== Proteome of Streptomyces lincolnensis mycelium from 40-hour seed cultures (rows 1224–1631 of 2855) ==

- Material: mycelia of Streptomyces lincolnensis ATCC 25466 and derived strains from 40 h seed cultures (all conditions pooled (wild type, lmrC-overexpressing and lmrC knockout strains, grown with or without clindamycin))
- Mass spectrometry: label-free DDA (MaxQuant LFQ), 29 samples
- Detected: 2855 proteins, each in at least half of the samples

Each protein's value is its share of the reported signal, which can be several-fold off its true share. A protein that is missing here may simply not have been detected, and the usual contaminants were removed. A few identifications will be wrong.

Protein YobA (SLINC_4194): 100 ppm; Uncharacterized protein (SLINC_2713): 100 ppm; Uncharacterized protein (SLINC_6909): 100 ppm; ABC transporter permease protein OS (SLINC_6396): 100 ppm; Uncharacterized protein (SLINC_0358): 100 ppm; Uncharacterized protein (SLINC_5197): 100 ppm; Uncharacterized protein (SLINC_4730): 100 ppm; Uncharacterized protein (SLINC_0071): 100 ppm; Uncharacterized protein (SLINC_4980): 100 ppm; Type VII secretion system protein EccE domain-containing protein (SLINC_6132): 100 ppm; Chorismate dehydratase OS (mqnA): 100 ppm; Maltose operon transcriptional repressor OS (SLINC_2561): 100 ppm; ABC transporter ATP-binding protein OS (SLINC_5783): 100 ppm; Uncharacterized protein (SLINC_5841): 100 ppm; Uncharacterized protein (SLINC_4395): 100 ppm; Methylmalonyl-CoA mutase OS (SLINC_8089): 100 ppm; Peptide-methionine (R)-S-oxide reductase OS (SLINC_6466): 100 ppm; Transcription antitermination protein NusB OS (nusB): 100 ppm; Uncharacterized protein (SLINC_1594): 100 ppm; Acetyltransferase OS (SLINC_4911): 100 ppm; Uncharacterized protein (SLINC_4301): 100 ppm; Homocysteine methyltransferase OS (SLINC_6636): 100 ppm; Two-component system sensor kinase OS (SLINC_2452): 100 ppm.
Ornithine carbamoyltransferase OS (SLINC_6359): 100 ppm; Metalloprotease OS (SLINC_6115): 100 ppm; Secreted protein OS (SLINC_5524): 100 ppm; Uncharacterized protein (SLINC_5372): 99 ppm; HAD family hydrolase OS (SLINC_3665): 99 ppm; Redox-sensing transcriptional repressor Rex OS (rex): 99 ppm; GlnR-family transcriptional regulator OS (SLINC_3962): 99 ppm; ABC-transporter transmembrane protein OS (SLINC_7022): 98 ppm; Uncharacterized protein (SLINC_5921): 98 ppm; Bifunctional deaminase-reductase OS (SLINC_0267): 98 ppm; Pyruvate dehydrogenase (Cytochrome) OS (SLINC_8178): 98 ppm; Dimethylmenaquinone methyltransferase OS (SLINC_3935): 98 ppm; NADH-quinone oxidoreductase subunit I OS (nuoI): 98 ppm; Regulatory protein OS (SLINC_3421): 97 ppm; Zinc-binding dehydrogenase OS (SLINC_2183): 97 ppm; HTH-type transcriptional repressor dasR OS (SLINC_5625): 97 ppm; Lipase/esterase OS (SLINC_4602): 97 ppm; DNA ligase OS (ligA): 97 ppm; Peptidase M20D OS (SLINC_4378): 97 ppm; Uncharacterized protein (SLINC_3860): 97 ppm; Uncharacterized protein (SLINC_3080): 97 ppm; Aminotransferase OS (SLINC_1734): 97 ppm; Uncharacterized protein (SLINC_7026): 97 ppm.
Germacradienol/germacrene D synthase OS (SLINC_6548): 97 ppm; Glycerol 1-phosphate dehydrogenase OS (SLINC_7191): 96 ppm; Subtilase family protease OS (SLINC_3693): 96 ppm; Phosphodiesterase OS (SLINC_5926): 96 ppm; Anti-sigma factor antagonist OS (SLINC_0432): 96 ppm; Uncharacterized protein (SLINC_6069): 96 ppm; ATP-dependent helicase OS (SLINC_4061): 96 ppm; Uncharacterized protein (SLINC_1814): 96 ppm; Uncharacterized protein (SLINC_2398): 96 ppm; Protein phosphatase OS (SLINC_4299): 96 ppm; Uncharacterized protein (SLINC_5315): 95 ppm; Uncharacterized protein (SLINC_7126): 95 ppm; Calcium-binding protein OS (SLINC_2779): 95 ppm; ABC transporter ATP-binding protein OS (SLINC_2104): 95 ppm; DAGKc domain-containing protein (SLINC_5635): 95 ppm; Penicillin V acylase OS (SLINC_0589): 95 ppm; Secreted protein OS (SLINC_6208): 95 ppm; Enoyl-CoA hydratase/isomerase OS (SLINC_2102): 95 ppm; Riboflavin biosynthesis protein OS (SLINC_6129): 95 ppm; Pyrroline-5-carboxylate reductase OS (proC): 95 ppm; Mutase OS (SLINC_1894): 95 ppm; Uncharacterized protein (SLINC_5796): 94 ppm; Uncharacterized protein (SLINC_3093): 94 ppm.
Uncharacterized protein (SLINC_4099): 94 ppm; Uncharacterized protein (SLINC_5924): 94 ppm; Guanyltransferase OS (SLINC_3892): 94 ppm; Uncharacterized protein (SLINC_5980): 93 ppm; Lipoprotein OS (SLINC_3996): 93 ppm; Uncharacterized protein (SLINC_0650): 93 ppm; Uncharacterized protein (SLINC_3022): 93 ppm; Deferrochelatase/peroxidase OS (SLINC_4195): 92 ppm; rRNA methyltransferase OS (SLINC_1799): 92 ppm; Two-component system response regulator OS (SLINC_5160): 92 ppm; Alditol oxidase OS (SLINC_6662): 92 ppm; Aspartate aminotransferase OS (SLINC_2131): 91 ppm; L-asparaginase II OS (SLINC_0803): 91 ppm; Uncharacterized protein (SLINC_6070): 91 ppm; Transcriptional regulator OS (SLINC_4235): 91 ppm; ABC transporter integral membrane protein OS (SLINC_5781): 91 ppm; Oxidoreductase OS (SLINC_2815): 91 ppm; Uncharacterized protein (SLINC_1899): 91 ppm; Integral membrane transferase OS (SLINC_7189): 91 ppm; Uncharacterized protein (SLINC_7216): 91 ppm; ATP binding protein OS (SLINC_0453): 90 ppm; Cell wall biosynthesis glycosyltransferase OS (SLINC_7751): 90 ppm; Uncharacterized protein (SLINC_3666): 90 ppm.
Nudix/MutT family protein OS (SLINC_1578): 90 ppm; Uncharacterized protein (SLINC_2541): 90 ppm; Integral membrane lysyl-tRNA synthetase OS (SLINC_4765): 90 ppm; Uncharacterized protein (SLINC_2602): 90 ppm; ABC transporter OS (SLINC_1272): 90 ppm; Deoxyribonuclease OS (SLINC_3575): 89 ppm; DUF3892 domain-containing protein (SLINC_4242): 89 ppm; Uncharacterized protein (SLINC_3274): 89 ppm; ABC transporter ATP-binding protein OS (SLINC_7262): 89 ppm; Uncharacterized protein (SLINC_5374): 89 ppm; Cytokinin riboside 5-monophosphate phosphoribohydrolase OS (SLINC_5922): 89 ppm; RNA polymerase factor sigma-70 OS (SLINC_5281): 89 ppm; Pyridoxal phosphate homeostasis protein OS (SLINC_2410): 89 ppm; Uncharacterized protein (SLINC_1900): 89 ppm; Uncharacterized protein (SLINC_4304): 88 ppm; Dehydrogenase OS (SLINC_5129): 88 ppm; Phosphoribosyl-ATP pyrophosphatase OS (hisE): 88 ppm; Putative oxidoreductase OS (A0A1B1MBS6): 88 ppm; Membrane protein OS (SLINC_1613): 88 ppm; Uncharacterized protein (SLINC_2200): 88 ppm; Uncharacterized protein (SLINC_5888): 87 ppm; Alpha-N-arabinofuranosidase OS (SLINC_1099): 87 ppm; TIM barrel domain-containing protein OS (SLINC_3174): 87 ppm.
Acetyltransferase OS (SLINC_2684): 87 ppm; Rhs protein OS (SLINC_5385): 86 ppm; Uncharacterized protein (SLINC_6131): 86 ppm; TetR-family transcriptional regulator OS (SLINC_4313): 86 ppm; Fructose-1,6-bisphosphatase OS (SLINC_5597): 86 ppm; ABC transporter ATP-binding protein OS (SLINC_2128): 86 ppm; Isopentenyl-diphosphate Delta-isomerase OS (idi): 86 ppm; Deoxyuridine 5-triphosphate nucleotidohydrolase OS (dut): 86 ppm; DUF4097 domain-containing protein (SLINC_5672): 86 ppm; VWA domain-containing protein OS (SLINC_6757): 86 ppm; Molybdopterin biosynthesis protein E OS (SLINC_5586): 85 ppm; Threonine dehydratase OS (SLINC_7622): 85 ppm; Pyridoxamine 5'-phosphate oxidase N-terminal domain-containing protein (SLINC_1280): 85 ppm; Regulatory protein OS (SLINC_4111): 85 ppm; Putative short chain dehydrogenase OS (SLINC_0629): 85 ppm; Glycosyltransferase OS (SLINC_1710): 85 ppm; Serine/threonine protein kinase OS (SLINC_4326): 85 ppm; NADH-quinone oxidoreductase subunit F OS (SLINC_4946): 85 ppm; Methyltransferase type 11 OS (SLINC_1176): 85 ppm; Coenzyme F420:L-glutamate ligase OS (fbiB): 85 ppm; Putative amidase OS (SLINC_3244): 85 ppm; Ribonuclease D OS (SLINC_6413): 85 ppm; Coenzyme A biosynthesis bifunctional protein CoaBC OS (coaBC): 85 ppm.
Acyl-CoA dehydrogenase OS (SLINC_6868): 85 ppm; Alpha-1,4-glucan:maltose-1-phosphate maltosyltransferase OS (glgE): 84 ppm; NADH-quinone oxidoreductase subunit D OS (nuoD): 84 ppm; Acetyltransferase OS (SLINC_2145): 84 ppm; Phenylacetic acid degradation NADH oxidoreductase PaaE OS (SLINC_7616): 84 ppm; Beta-glucosidase OS (SLINC_8188): 84 ppm; LacI family transcriptional regulator OS (SLINC_0198): 84 ppm; Uncharacterized protein (SLINC_1418): 84 ppm; Short-chain oxidoreductase OS (SLINC_5474): 84 ppm; Uncharacterized protein (SLINC_2711): 83 ppm; Regulatory protein OS (SLINC_6159): 83 ppm; Probable dual-specificity RNA methyltransferase RlmN OS (rlmN): 83 ppm; Malto-oligosyltrehalose trehalohydrolase OS (SLINC_6554): 83 ppm; Prolyl aminopeptidase OS (SLINC_7651): 83 ppm; Para-aminobenzoate synthase component II OS (SLINC_4293): 83 ppm; Signal peptidase I OS (SLINC_6043): 83 ppm; Arginase OS (SLINC_6908): 83 ppm; Ion-transporting ATPase OS (SLINC_4670): 83 ppm; L-serine dehydratase OS (SLINC_5900): 83 ppm; Uncharacterized protein (SLINC_1615): 83 ppm; N-acetyltransferase domain-containing protein (SLINC_3532): 83 ppm; Uncharacterized protein (SLINC_5482): 83 ppm; 3-isopropylmalate dehydratase small subunit OS (leuD): 83 ppm.
Biotin apo-protein ligase OS (SLINC_5310): 82 ppm; Sugar kinase OS (SLINC_2846): 82 ppm; Cytochrome C biogenesis membrane protein OS (SLINC_4892): 82 ppm; Uncharacterized protein (SLINC_0159): 82 ppm; Secreted protein OS (SLINC_2966): 82 ppm; Uncharacterized protein (SLINC_1210): 82 ppm; Formate dehydrogenase OS (SLINC_2320): 82 ppm; 30S ribosomal protein S18 OS (rpsR): 82 ppm; Glycosyl transferase OS (SLINC_7343): 82 ppm; Acyl CoA dehydrogenase OS (SLINC_2000): 81 ppm; Uncharacterized protein (SLINC_5479): 81 ppm; Cobalamin adenosyltransferase OS (SLINC_5772): 81 ppm; Nucleoside triphosphate pyrophosphohydrolase OS (SLINC_3521): 81 ppm; 1-acylglycerol-3-phosphate O-acyltransferase OS (SLINC_1160): 81 ppm; Glycogen phosphorylase OS (SLINC_5864): 81 ppm; IclR family transcriptional regulator OS (SLINC_5993): 81 ppm; thioredoxin-dependent peroxiredoxin (SLINC_0394): 81 ppm; Ribosomal protein S12 methylthiotransferase RimO OS (rimO): 81 ppm; Chorismate mutase OS (SLINC_2337): 80 ppm; Uncharacterized protein (SLINC_3001): 80 ppm; Ribosomal RNA small subunit methyltransferase G OS (rsmG): 79 ppm; ATP-dependent helicase OS (SLINC_1276): 79 ppm; Regulator OS (SLINC_7458): 79 ppm.
Sugar transport permease OS (SLINC_2755): 79 ppm; Uncharacterized protein (SLINC_5533): 79 ppm; ABC transporter iron(III)/siderophore transport system ATP-binding protein OS (SLINC_0208): 79 ppm; TPR-repeat-containing protein (SLINC_2053): 79 ppm; Prephenate dehydratase OS (SLINC_4196): 79 ppm; Acetyltransferase OS (SLINC_1982): 79 ppm; Antibiotic resistance macrolide glycosyltransferase OS (SLINC_6579): 79 ppm; Uncharacterized protein (SLINC_5510): 79 ppm; Uncharacterized protein (SLINC_3045): 78 ppm; Acyl-CoA synthetase (NDP forming type) OS (SLINC_6255): 78 ppm; Putative cholesterol esterase OS (SLINC_5811): 78 ppm; Dehydrogenase OS (SLINC_5668): 78 ppm; Reductase OS (SLINC_2851): 78 ppm; Regulatory protein OS (SLINC_3646): 78 ppm; Alcohol dehydrogenase OS (SLINC_1943): 78 ppm; Carbonic anhydrase OS (SLINC_0227): 78 ppm; 1D-myo-inositol 2-acetamido-2-deoxy-alpha-D-glucopyranoside deacetylase OS (mshB): 78 ppm; Beta-lactamase OS (SLINC_2728): 78 ppm; SAM-dependent methyltransferase (SLINC_8235): 78 ppm; Putative esterase OS (SLINC_2745): 78 ppm; D-aminoacyl-tRNA deacylase OS (SLINC_3947): 78 ppm; Orotidine 5-phosphate decarboxylase OS (pyrF): 77 ppm; Exopolyphosphatase OS (SLINC_4811): 77 ppm.
Phosphopantetheine adenylyltransferase OS (coaD): 77 ppm; Uncharacterized protein (SLINC_5794): 77 ppm; Peptidyl-prolyl cis-trans isomerase OS (SLINC_1696): 77 ppm; Biotin synthase OS (bioB): 77 ppm; Protein translocase subunit SecE OS (secE): 77 ppm; Uncharacterized protein (SLINC_3347): 77 ppm; Septum site-determining protein OS (SLINC_5397): 76 ppm; Uncharacterized protein (SLINC_2083): 76 ppm; Acetylglutamate kinase OS (argB): 76 ppm; RHS/YD repeat-containing protein OS (SLINC_4724): 76 ppm; Pyridoxamine 5'-phosphate oxidase N-terminal domain-containing protein (SLINC_1766): 76 ppm; ABC transporter membrane protein OS (SLINC_7273): 76 ppm; GntR family transcriptional regulator OS (SLINC_1457): 76 ppm; Uncharacterized protein (SLINC_5112): 76 ppm; Uncharacterized protein (SLINC_6693): 76 ppm; Activator of Hsp90 ATPase homologue 1/2-like C-terminal domain-containing protein (SLINC_3707): 75 ppm; Uncharacterized protein (SLINC_0512): 75 ppm; Aminoglycoside N3-acetyltransferase OS (SLINC_2223): 75 ppm; Uncharacterized protein (SLINC_6525): 75 ppm; Chorismate mutase OS (SLINC_2018): 75 ppm; Uncharacterized protein (SLINC_0107): 75 ppm; UDP-N-acetylenolpyruvoylglucosamine reductase OS (murB): 75 ppm; Uncharacterized protein (SLINC_3762): 75 ppm.
UvrA-like protein OS (SLINC_0313): 75 ppm; Aminotransferase class V domain-containing protein (SLINC_2138): 75 ppm; TerD domain-containing protein (SLINC_7762): 75 ppm; Cyclopropane-fatty-acyl-phospholipid synthase OS (SLINC_3512): 75 ppm; GntR-family transcriptional regulator OS (SLINC_2517): 75 ppm; Putative extracellular solute-binding protein OS (SLINC_7104): 75 ppm; ATP-dependent DNA helicase OS (SLINC_5165): 75 ppm; Uncharacterized protein (SLINC_2321): 75 ppm; Uncharacterized protein (SLINC_2031): 74 ppm; Serine/threonine protein kinase OS (SLINC_3727): 74 ppm; Nocardamine synthetase OS (SLINC_3208): 74 ppm; Uncharacterized protein (SLINC_0478): 74 ppm; Uncharacterized protein (SLINC_1835): 74 ppm; Peptidase OS (SLINC_5506): 74 ppm; Uncharacterized protein (SLINC_3560): 74 ppm; SseB protein C-terminal domain-containing protein (SLINC_5906): 74 ppm; SseB protein N-terminal domain-containing protein (SLINC_4348): 74 ppm; Uncharacterized protein (SLINC_2427): 74 ppm; Regulatory protein OS (SLINC_7207): 73 ppm; TetR-family transcriptional regulator OS (SLINC_4020): 73 ppm; Nicotinate phosphoribosyltransferase OS (SLINC_3318): 73 ppm; Serine/threonine protein kinase OS (SLINC_3385): 73 ppm; DNA-binding protein OS (SLINC_6261): 73 ppm.
Diaminopimelate epimerase OS (dapF): 73 ppm; Pyridoxamine 5'-phosphate oxidase family protein (SLINC_1533): 73 ppm; Transcriptional regulator OS (SLINC_6991): 73 ppm; DNA hydrolase OS (SLINC_6229): 72 ppm; Uncharacterized protein (SLINC_1969): 72 ppm; Glyoxalase/bleomycin resistance protein/dioxygenase OS (SLINC_7626): 72 ppm; Aminotransferase OS (SLINC_2124): 72 ppm; Phosphatase OS (SLINC_3405): 72 ppm; RNA methyltransferase OS (SLINC_6283): 72 ppm; Secreted protein OS (SLINC_6207): 72 ppm; Oxidoreductase OS (SLINC_4028): 72 ppm; Phosphohistidine phosphatase OS (SLINC_2072): 72 ppm; Uncharacterized protein (SLINC_3589): 72 ppm; Acetyltransferase OS (SLINC_1745): 72 ppm; tRNA N6-adenosine threonylcarbamoyltransferase OS (tsaD): 71 ppm; Integral membrane protein OS (SLINC_4202): 71 ppm; Uncharacterized protein (SLINC_5194): 71 ppm; Peptidase OS (SLINC_5570): 71 ppm; ABC transporter integral membrane protein OS (SLINC_3511): 71 ppm; Uncharacterized protein (SLINC_3432): 71 ppm; ATP-dependent RNA helicase OS (SLINC_1842): 71 ppm; Fructokinase OS (SLINC_2254): 71 ppm; tRNA-2-methylthio-N(6)-dimethylallyladenosine synthase OS (miaB): 70 ppm.
Glycosyl transferase OS (SLINC_3451): 70 ppm; ABC-transport protein, ATP-binding component OS (SLINC_3295): 70 ppm; DUF402 domain-containing protein (SLINC_1979): 70 ppm; Acetyltransferase OS (SLINC_5645): 70 ppm; DNA helicase OS (SLINC_3358): 70 ppm; Endonuclease III OS (nth): 70 ppm; Cytochrome bd-I oxidase subunit I OS (SLINC_4216): 70 ppm; ABC transport system ATP-binding protein OS (SLINC_3800): 69 ppm; Cell division membrane protein OS (SLINC_4298): 69 ppm; ABC transporter sugar-binding protein OS (SLINC_6660): 69 ppm; Helicase OS (SLINC_4955): 69 ppm; Ribosomal RNA small subunit methyltransferase I OS (rsmI): 69 ppm; Sodium/proline symporter OS (SLINC_5621): 69 ppm; Uncharacterized protein (SLINC_3275): 69 ppm; Acetyltransferase OS (SLINC_3604): 69 ppm; ADP-ribosylglycohydrolase OS (SLINC_6958): 69 ppm; Nicotinate-nucleotide--dimethylbenzimidazole phosphoribosyltransferase OS (cobT): 69 ppm; DUF3109 family protein (SLINC_4810): 69 ppm; Uncharacterized protein (SLINC_1540): 69 ppm; Uncharacterized protein (SLINC_4883): 69 ppm; LmbA (SLINC_0233): 68 ppm; LacI-family transcriptional regulator OS (SLINC_3167): 68 ppm; HSP90 family protein OS (SLINC_0072): 68 ppm.
Shikimate 5-dehydrogenase OS (SLINC_1679): 68 ppm; Uncharacterized protein (SLINC_5585): 68 ppm; TetR family transcriptional regulator OS (SLINC_7507): 68 ppm; Lipoprotein OS (SLINC_2598): 68 ppm; Transport protein OS (SLINC_2932): 68 ppm; Barstar (barnase inhibitor) domain-containing protein (SLINC_1650): 68 ppm; Hydroxylase OS (SLINC_0496): 68 ppm; Putative ABC-type Fe3+-siderophore transporter ATP-binding protein OS (SLINC_7020): 68 ppm; Two component system response regulator OS (SLINC_4773): 68 ppm; Lyase OS (SLINC_5652): 67 ppm; DUF6924 domain-containing protein (SLINC_1781): 67 ppm; Short-chain dehydrogenase/reductase SDR OS (SLINC_0031): 67 ppm; Two-component system sensor kinase/response regulator OS (SLINC_4165): 67 ppm; DNA helicase OS (SLINC_0864): 67 ppm; 3-methyl-2-oxobutanoate hydroxymethyltransferase OS (panB): 67 ppm; Cystathionine gamma-lyase OS (SLINC_4229): 67 ppm; Alanine racemase N-terminal domain-containing protein (SLINC_1808): 67 ppm; Exodeoxyribonuclease 7 small subunit OS (xseB): 67 ppm; Two-component sensor histidine kinase OS (SLINC_0468): 67 ppm; Magnesium or manganese-dependent protein phosphatase OS (SLINC_5428): 67 ppm; GTP pyrophosphokinase OS (SLINC_1698): 67 ppm; Short-chain dehydrogenase/reductase SDR OS (SLINC_6374): 67 ppm; Lysine/ornithine decarboxylase OS (SLINC_3490): 67 ppm.
Oxidoreductase OS (SLINC_7277): 67 ppm; GntR family transcriptional regulator OS (SLINC_5478): 67 ppm; Two-component system sensor kinase OS (SLINC_5770): 67 ppm; Small secreted protein OS (SLINC_4698): 67 ppm; IclR-family transcriptional regulator OS (SLINC_8112): 67 ppm; Molybdopterin biosynthesis protein OS (SLINC_3611): 67 ppm; Integral membrane protein OS (SLINC_5422): 67 ppm; 2-hydroxyacid-family dehydrogenase OS (SLINC_3114): 67 ppm; Uncharacterized protein (SLINC_6163): 66 ppm; Isobutyryl-CoA mutase A OS (SLINC_5808): 66 ppm; Tetracycline resistance protein OS (SLINC_7770): 66 ppm; Peptidase OS (SLINC_1867): 66 ppm; Uncharacterized protein (SLINC_5411): 66 ppm; TetR-family transcriptional regulator OS (SLINC_3194): 66 ppm; Phosphoenolpyruvate synthase OS (SLINC_2573): 66 ppm; LacI family transcriptional regulator OS (SLINC_0372): 66 ppm; Uncharacterized protein (SLINC_4707): 66 ppm; Uncharacterized protein (SLINC_0484): 65 ppm; Bifunctional preprotein translocase subunit SecD/SecF OS (secD): 65 ppm; Uncharacterized protein (SLINC_1260): 65 ppm; Dipeptidase OS (SLINC_6552): 65 ppm; Uncharacterized protein (SLINC_0351): 65 ppm; Isochorismatase OS (SLINC_6977): 65 ppm.
Thiamine-phosphate synthase OS (thiE): 65 ppm; F420-dependent dehydrogenase OS (SLINC_0637): 65 ppm; Oxidoreductase OS (SLINC_3348): 65 ppm; Uncharacterized protein (SLINC_6279): 65 ppm; Probable nicotinate-nucleotide adenylyltransferase OS (nadD): 65 ppm; Phosphoribosyl-AMP cyclohydrolase OS (hisI): 65 ppm; YkuG protein OS (SLINC_4036): 64 ppm; Fuculose-1-phosphate aldolase OS (SLINC_2108): 64 ppm; Acyltransferase OS (SLINC_2016): 64 ppm; Thymidine kinase OS (tdk): 64 ppm; Uncharacterized protein (SLINC_2176): 64 ppm; Sulfate adenylyltransferase subunit 1 OS (SLINC_6591): 64 ppm; Uncharacterized protein (SLINC_3993): 64 ppm; Uncharacterized protein (SLINC_5984): 64 ppm; Uncharacterized protein (SLINC_6013): 64 ppm; Precorrin-6Y C5,15-methyltransferase OS (SLINC_2120): 64 ppm; NAD kinase OS (nadK): 64 ppm; Dihydroxy-acid dehydratase OS (SLINC_0846): 64 ppm; Uncharacterized protein (SLINC_5987): 63 ppm; Uncharacterized protein (SLINC_4661): 63 ppm; Histidine ammonia-lyase OS (SLINC_3497): 63 ppm; LmbS (SLINC_0250): 63 ppm; Uncharacterized protein (SLINC_5583): 63 ppm.
ABC transporter solute-binding protein OS (SLINC_6390): 63 ppm; Succinic semialdehyde dehydrogenase OS (SLINC_5146): 63 ppm; NADH-quinone oxidoreductase subunit C OS (nuoC): 63 ppm; Precorrin-6Y C5,15-methyltransferase OS (SLINC_1744): 63 ppm; Tetracenomycin C resistance and export protein OS (SLINC_2721): 63 ppm; Maleylpyruvate isomerase family mycothiol-dependent enzyme (SLINC_1129): 63 ppm; Putative FAD dependent dehydrogenase OS (SLINC_0322): 62 ppm; TetR family regulatory protein OS (SLINC_3650): 62 ppm; Ectoine hydroxylase OS (SLINC_2135): 62 ppm; Luciferase-like monooxygenase OS (SLINC_0648): 62 ppm; YncI copper-binding domain-containing protein (SLINC_7540): 62 ppm; Acetyltransferase OS (SLINC_1733): 62 ppm; Two-component system response regulator OS (SLINC_3965): 62 ppm; Hydrolase OS (SLINC_2688): 62 ppm; Uncharacterized protein (SLINC_4904): 62 ppm; GntR-family transcriptional regulator OS (SLINC_1887): 62 ppm; Peptide synthetase OS (SLINC_5892): 62 ppm; Cell division protein FtsX OS (SLINC_3378): 62 ppm; ParA (SLINC_4267): 62 ppm; Integral membrane protein OS (SLINC_1836): 62 ppm; Beta-galactosidase OS (SLINC_0812): 62 ppm; Holliday junction ATP-dependent DNA helicase RuvA OS (ruvA): 62 ppm; Sugar kinase OS (SLINC_6794): 61 ppm.
ABC transporter ATP-binding protein OS (SLINC_7176): 61 ppm; Bifunctional protein PyrR OS (pyrR): 61 ppm; ATP-dependent RNA helicase OS (SLINC_4057): 61 ppm; ABC transporter ATP-binding component OS (SLINC_7195): 61 ppm; ATP/GTP binding protein OS (SLINC_6097): 61 ppm; Saccharopine dehydrogenase OS (SLINC_7048): 61 ppm; Methylenetetrahydrofolate reductase OS (SLINC_2435): 61 ppm; Transcriptional regulator OS (SLINC_7560): 60 ppm; Citramalate synthase (SLINC_5966): 60 ppm; Na(+)/H(+) antiporter NhaA OS (nhaA): 60 ppm; Aminoglycoside phosphotransferase OS (SLINC_2574): 60 ppm; Uncharacterized protein (SLINC_5504): 60 ppm; Ion-transporting ATPase OS (SLINC_4669): 60 ppm; Alpha-subunit oxygenase OS (SLINC_7108): 60 ppm; 1-acylglycerol-3-phosphate O-acyltransferase OS (SLINC_2453): 60 ppm; Arginine deiminase OS (arcA): 60 ppm; Cell division ATP-binding protein OS (ftsE): 60 ppm.